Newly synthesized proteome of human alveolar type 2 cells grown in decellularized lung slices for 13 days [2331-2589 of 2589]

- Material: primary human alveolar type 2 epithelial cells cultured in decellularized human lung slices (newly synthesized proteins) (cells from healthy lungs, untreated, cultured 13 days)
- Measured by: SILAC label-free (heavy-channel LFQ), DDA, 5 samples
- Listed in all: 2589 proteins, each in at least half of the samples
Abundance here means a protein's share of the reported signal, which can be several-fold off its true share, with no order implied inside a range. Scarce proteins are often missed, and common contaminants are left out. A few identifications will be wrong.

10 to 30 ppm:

| gene | protein |
| --- | --- |
| ABCF3 | ATP-binding cassette sub-family F member 3 |
| ABLIM1 | Actin-binding LIM protein 1 |
| ABRAXAS2 | BRISC complex subunit Abraxas 2 |
| ACAD8 | Isobutyryl-CoA dehydrogenase, mitochondrial |
| ACSS3 | Acyl-CoA synthetase short-chain family member 3, mitochondrial |
| ADGRF5 | Adhesion G protein-coupled receptor F5 |
| ADGRG1 | Adhesion G-protein coupled receptor G1 |
| ADGRL2 | Adhesion G protein-coupled receptor L2 |
| ALDH16A1 | Aldehyde dehydrogenase family 16 member A1 |
| ALDH1L1 | Cytosolic 10-formyltetrahydrofolate dehydrogenase |
| ALDH5A1 | Succinate-semialdehyde dehydrogenase, mitochondrial |
| ALOX5AP | Arachidonate 5-lipoxygenase-activating protein |
| ANGPTL4 | Angiopoietin-related protein 4 |
| ANKFY1 | Rabankyrin-5 |
| ANO10 | Anoctamin-10 |
| ANO6 | Anoctamin-6 |
| APOD | Apolipoprotein D |
| APOOL | MICOS complex subunit MIC27 |
| BAG6 | Large proline-rich protein BAG6 |
| BDH1 | D-beta-hydroxybutyrate dehydrogenase, mitochondrial |
| BMP1 | Bone morphogenetic protein 1 |
| BST1 | ADP-ribosyl cyclase/cyclic ADP-ribose hydrolase 2 |
| C12orf57 | Protein C10 |
| C19orf25 | UPF0449 protein C19orf25 |
| C4B | Complement C4-B |
| C4BPA | C4b-binding protein alpha chain |
| CAB39 | Calcium-binding protein 39 |
| CAD | Multifunctional protein CAD |
| CARS2 | Probable cysteine--tRNA ligase, mitochondrial |
| CASK | Peripheral plasma membrane protein CASK |
| CBX1 | Chromobox protein homolog 1 |
| CCDC22 | Coiled-coil domain-containing protein 22 |
| CD14 | Monocyte differentiation antigen CD14 |
| CDC42EP4 | Cdc42 effector protein 4 |
| CHERP | Calcium homeostasis endoplasmic reticulum protein |
| CHID1 | Chitinase domain-containing protein 1 |
| CHMP5 | Charged multivesicular body protein 5 |
| CHRDL1 | Chordin-like protein 1 |
| CLCA4 | Calcium-activated chloride channel regulator 4 |
| CLEC11A | C-type lectin domain family 11 member A |
| CLPB | Mitochondrial disaggregase |
| CLPTM1L | Lipid scramblase CLPTM1L |
| CMAS | N-acylneuraminate cytidylyltransferase |
| CNN1 | Calponin-1 |
| COL10A1 | Collagen alpha-1(X) chain |
| CPM | Carboxypeptidase M |
| CPPED1 | Serine/threonine-protein phosphatase CPPED1 |
| CPSF7 | Cleavage and polyadenylation specificity factor subunit 7 |
| CROT | Peroxisomal carnitine O-octanoyltransferase |
| DCTN6 | Dynactin subunit 6 |
| DCUN1D1 | DCN1-like protein 1 |
| DDAH2 | Putative hydrolase DDAH2 |
| DIS3 | Exosome complex exonuclease RRP44 |
| DNAJC5 | DnaJ homolog subfamily C member 5 |
| DPP7 | Dipeptidyl peptidase 2 |
| DUOX1 | Dual oxidase 1 |
| DYNLT1 | Dynein light chain Tctex-type 1 |
| EDC4 | Enhancer of mRNA-decapping protein 4 |
| EDIL3 | EGF-like repeat and discoidin I-like domain-containing protein 3 |
| EFEMP2 | EGF-containing fibulin-like extracellular matrix protein 2 |
| EFNB1 | Ephrin-B1 |
| EIF2B2 | Translation initiation factor eIF2B subunit beta |
| EIF2B5 | Translation initiation factor eIF2B subunit epsilon |
| EMC10 | ER membrane protein complex subunit 10 |
| EMC7 | Endoplasmic reticulum membrane protein complex subunit 7 |
| EMID1 | EMI domain-containing protein 1 |
| EMILIN2 | EMILIN-2 |
| ENPP4/ENPP7 | Bis(5'-adenosyl)-triphosphatase ENPP4 |
| ERAP1 | Endoplasmic reticulum aminopeptidase 1 |
| ESAM | Endothelial cell-selective adhesion molecule |
| EXOSC4 | Exosome complex component RRP41 |
| FAF2 | FAS-associated factor 2 |
| FAM177A1 | Protein FAM177A1 |
| FAT1 | Protocadherin Fat 1 |
| FBLN5 | Fibulin-5 |
| FDFT1 | Squalene synthase |
| FKBP15 | FK506-binding protein 15 |
| FMO5 | Flavin-containing monooxygenase 5 |
| GAL3ST4 | Galactose-3-O-sulfotransferase 4 |
| GALM | Galactose mutarotase |
| GBP6 | Guanylate-binding protein 6 |
| GNAQ | Guanine nucleotide-binding protein G(q) subunit alpha |
| GNL1 | Guanine nucleotide-binding protein-like 1 |
| GOLGA4 | Golgin subfamily A member 4 |
| GPNMB | Transmembrane glycoprotein NMB |
| GRSF1 | G-rich sequence factor 1 |
| HIP1R | Huntingtin-interacting protein 1-related protein |
| HLA-DQB1 | HLA class II histocompatibility antigen, DQ beta 1 chain |
| HMBS | Porphobilinogen deaminase |
| HNRNPLL | Heterogeneous nuclear ribonucleoprotein L-like |
| HOOK3 | Protein Hook homolog 3 |
| HS1BP3 | HCLS1-binding protein 3 |
| HSD17B11 | Estradiol 17-beta-dehydrogenase 11 |
| HTRA2 | Serine protease HTRA2, mitochondrial |
| IK | Protein Red |
| IKBIP | Inhibitor of nuclear factor kappa-B kinase-interacting protein |
| ILVBL | 2-hydroxyacyl-CoA lyase 2 |
| ITGA1 | Integrin alpha-1 |
| ITGAV | Integrin alpha-V |
| ITGB2 | Integrin beta-2 |
| KCTD12 | BTB/POZ domain-containing protein KCTD12 |
| KIF2A | Kinesin-like protein KIF2A |
| KYNU | Kynureninase |
| LARP4B | La-related protein 4B |
| LBR | Delta(14)-sterol reductase LBR |
| LCN2 | Neutrophil gelatinase-associated lipocalin |
| LRRC1 | Leucine-rich repeat-containing protein 1 |
| LSR | Lipolysis-stimulated lipoprotein receptor |
| LUZP1 | Leucine zipper protein 1 |
| MANBA | Beta-mannosidase |
| MAPK14 | Mitogen-activated protein kinase 14 |
| MAPK3 | Mitogen-activated protein kinase 3 |
| MAPKAPK3 | MAP kinase-activated protein kinase 3 |
| MAPRE2 | Microtubule-associated protein RP/EB family member 2 |
| MBOAT7 | Membrane-bound acylglycerophosphatidylinositol O-acyltransferase MBOAT7 |
| MCM2 | DNA replication licensing factor MCM2 |
| MCM3 | DNA replication licensing factor MCM3 |
| MECP2 | Methyl-CpG-binding protein 2 |
| MEMO1 | Protein MEMO1 |
| MGAT1 | Alpha-1,3-mannosyl-glycoprotein 2-beta-N-acetylglucosaminyltransferase |
| MGP | Matrix Gla protein |
| MME | Neprilysin |
| MMP14 | Matrix metalloproteinase-14 |
| MPDU1 | Mannose-P-dolichol utilization defect 1 protein |
| MRI1 | Methylthioribose-1-phosphate isomerase |
| MRPL17 | Large ribosomal subunit protein bL17m |
| MRPL38 | Large ribosomal subunit protein mL38 |
| MRPL41 | Large ribosomal subunit protein mL41 |
| MRPL43 | Large ribosomal subunit protein mL43 |
| MRPL48 | Large ribosomal subunit protein mL48 |
| MRPL58 | Large ribosomal subunit protein mL62 |
| MRPS10 | Small ribosomal subunit protein uS10m |
| MRPS11 | Small ribosomal subunit protein uS11m |
| MRPS9 | Small ribosomal subunit protein uS9m |
| MTHFD2 | Bifunctional methylenetetrahydrofolate dehydrogenase/cyclohydrolase, mitochondrial |
| MVD | Diphosphomevalonate decarboxylase |
| MVK | Mevalonate kinase |
| MYADM | Myeloid-associated differentiation marker |
| MYG1 | MYG1 exonuclease |
| MYO1E | Unconventional myosin-Ie |
| NHERF2 | Na(+)/H(+) exchange regulatory cofactor NHE-RF2 |
| NKX2-1 | Homeobox protein Nkx-2.1 |
| NME3 | Nucleoside diphosphate kinase 3 |
| NPLOC4 | Nuclear protein localization protein 4 homolog |
| NPM3 | Nucleoplasmin-3 |
| NUBP2 | Cytosolic Fe-S cluster assembly factor NUBP2 |
| NUP133 | Nuclear pore complex protein Nup133 |
| OLFM4 | Olfactomedin-4 |
| OPTN | Optineurin |
| OVCA2 | Esterase OVCA2 |
| P4HA2 | Prolyl 4-hydroxylase subunit alpha-2 |
| PALLD | Palladin |
| PARD6B | Partitioning defective 6 homolog beta |
| PARVA | Alpha-parvin |
| PCYT2 | Ethanolamine-phosphate cytidylyltransferase |
| PDP1 | [Pyruvate dehydrogenase [acetyl-transferring]]-phosphatase 1, mitochondrial |
| PDXDC1 | Pyridoxal-dependent decarboxylase domain-containing protein 1 |
| PECAM1 | Platelet endothelial cell adhesion molecule |
| PEX11B | Peroxisomal membrane protein 11B |
| PFKFB2 | 6-phosphofructo-2-kinase/fructose-2,6-bisphosphatase 2 |
| PIP4K2A | Phosphatidylinositol 5-phosphate 4-kinase type-2 alpha |
| PKP1 | Plakophilin-1 |
| PLEKHA1 | Pleckstrin homology domain-containing family A member 1 |
| PLOD1 | Procollagen-lysine,2-oxoglutarate 5-dioxygenase 1 |
| PLOD2 | Procollagen-lysine,2-oxoglutarate 5-dioxygenase 2 |
| PLSCR1 | Phospholipid scramblase 1 |
| PMVK | Phosphomevalonate kinase |
| PNPO | Pyridoxine-5'-phosphate oxidase |
| POLR1C | DNA-directed RNA polymerases I and III subunit RPAC1 |
| POLR2E | DNA-directed RNA polymerases I, II, and III subunit RPABC1 |
| PPP1R18 | Phostensin |
| PPP3CA | Protein phosphatase 3 catalytic subunit alpha |
| PPP6R3 | Serine/threonine-protein phosphatase 6 regulatory subunit 3 |
| PRCP | Lysosomal Pro-X carboxypeptidase |
| PRG2 | Bone marrow proteoglycan |
| PRKAR1A | cAMP-dependent protein kinase type I-alpha regulatory subunit |
| PRPF31 | U4/U6 small nuclear ribonucleoprotein Prp31 |
| PRRC1 | Protein PRRC1 |
| PRSS23 | Serine protease 23 |
| PSIP1 | PC4 and SFRS1-interacting protein |
| PTPN23 | Tyrosine-protein phosphatase non-receptor type 23 |
| PYCR1 | Pyrroline-5-carboxylate reductase 1, mitochondrial |
| RAB11FIP1 | Rab11 family-interacting protein 1 |
| RAB27A | Ras-related protein Rab-27A |
| RAB3GAP2 | Rab3 GTPase-activating protein non-catalytic subunit |
| RAP1GDS1 | Rap1 GTPase-GDP dissociation stimulator 1 |
| RBM12 | RNA-binding protein 12 |
| RHEB | GTP-binding protein Rheb |
| RHOT2 | Mitochondrial Rho GTPase 2 |
| RIDA | 2-iminobutanoate/2-iminopropanoate deaminase |
| RRAD | GTP-binding protein RAD |
| RTF1 | RNA polymerase-associated protein RTF1 homolog |
| SDF4 | 45 kDa calcium-binding protein |
| SEC61G | Protein transport protein Sec61 subunit gamma |
| SEH1L | Nucleoporin SEH1 |
| SEL1L | Protein sel-1 homolog 1 |
| SELENOH | Selenoprotein H |
| SERPINA3 | Alpha-1-antichymotrypsin |
| SFTPD | Pulmonary surfactant-associated protein D |
| SKIC3 | Superkiller complex protein 3 |
| SLC25A22 | Mitochondrial glutamate carrier 1 |
| SLC2A3/SLC2A14 | Solute carrier family 2, facilitated glucose transporter member 3 |
| SLC44A1 | Choline transporter-like protein 1 |
| SMARCA5/SMARCA1 | SWI/SNF-related matrix-associated actin-dependent regulator of chromatin subfamily A member 5 |
| SMARCE1 | SWI/SNF-related matrix-associated actin-dependent regulator of chromatin subfamily E member 1 |
| SMPDL3B | Acid sphingomyelinase-like phosphodiesterase 3b |
| SNAP29 | Synaptosomal-associated protein 29 |
| SNTB2 | Beta-2-syntrophin |
| STEAP4 | Metalloreductase STEAP4 |
| STING1 | Stimulator of interferon genes protein |
| STRN3 | Striatin-3 |
| STX4 | Syntaxin-4 |
| STXBP1 | Syntaxin-binding protein 1 |
| SUPT5H | Transcription elongation factor SPT5 |
| SWAP70 | Switch-associated protein 70 |
| SYTL1 | Synaptotagmin-like protein 1 |
| TAGLN | Transgelin |
| TBC1D2 | TBC1 domain family member 2A |
| TFCP2/UBP1 | Alpha-globin transcription factor CP2 |
| TFPI2 | Tissue factor pathway inhibitor 2 |
| TFRC | Transferrin receptor protein 1 |
| TIMP1 | Metalloproteinase inhibitor 1 |
| TLR3 | Toll-like receptor 3 |
| TMED1 | Transmembrane emp24 domain-containing protein 1 |
| TNS1 | Tensin-1 |
| TOP2B | DNA topoisomerase 2-beta |
| TRAPPC3 | Trafficking protein particle complex subunit 3 |
| TRIM25 | E3 ubiquitin/ISG15 ligase TRIM25 |
| TRIOBP | TRIO and F-actin-binding protein |
| TSPAN14 | Tetraspanin-14 |
| U2SURP | U2 snRNP-associated SURP motif-containing protein |
| UBA5 | Ubiquitin-like modifier-activating enzyme 5 |
| UBA6 | Ubiquitin-like modifier-activating enzyme 6 |
| VMA22 | Vacuolar ATPase assembly protein VMA22 |
| VPS36 | Vacuolar protein-sorting-associated protein 36 |
| VPS37B | Vacuolar protein sorting-associated protein 37B |
| WDR26 | WD repeat-containing protein 26 |
| WFS1 | Wolframin |
| WIPF2 | WAS/WASL-interacting protein family member 2 |
| YLPM1 | YLP motif-containing protein 1 |
| ZFP36L1 | mRNA decay activator protein ZFP36L1 |
| ZFPL1 | Zinc finger protein-like 1 |

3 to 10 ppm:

| gene | protein name |
| --- | --- |
| ATP6V1C1 | V-type proton ATPase subunit C 1 |
| CYBA | Cytochrome b-245 light chain |
| DKK2 | Dickkopf-related protein 2 |
| GSTM3 | Glutathione S-transferase Mu 3 |
| HSPB6 | Heat shock protein beta-6 |
| LOX | Protein-lysine 6-oxidase |
| LZTFL1 | Leucine zipper transcription factor-like protein 1 |
| MTCH1 | Mitochondrial carrier homolog 1 |
| PIGK | GPI-anchor transamidase |
| PRKACA | cAMP-dependent protein kinase catalytic subunit alpha |
| QPCT | Glutaminyl-peptide cyclotransferase |
| RAB3D | Ras-related protein Rab-3D |
| RBM26 | RNA-binding protein 26 |
| SAR1B | Small COPII coat GTPase SAR1B |
| SOD3 | Extracellular superoxide dismutase [Cu-Zn] |
| TGFB1I1 | Transforming growth factor beta-1-induced transcript 1 protein |

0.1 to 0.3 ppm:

| gene | description |
| --- | --- |
| CYBB | NADPH oxidase 2 |